**Rattus norvegicus Bridging integrator 3 (Bin3) [Q68FW8]**

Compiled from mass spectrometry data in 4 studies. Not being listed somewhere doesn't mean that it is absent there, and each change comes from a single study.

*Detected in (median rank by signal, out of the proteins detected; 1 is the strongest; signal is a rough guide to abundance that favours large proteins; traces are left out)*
- heart; #3600 of 5700 (2 studies, 3100 to 4200)
- spinal cord; #4300 of 7100 (1 study)

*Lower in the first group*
- neonatal rat ventricular myocytes in culture; Tbx18 transduction vs GFP transduction: 1.4-fold (n=5)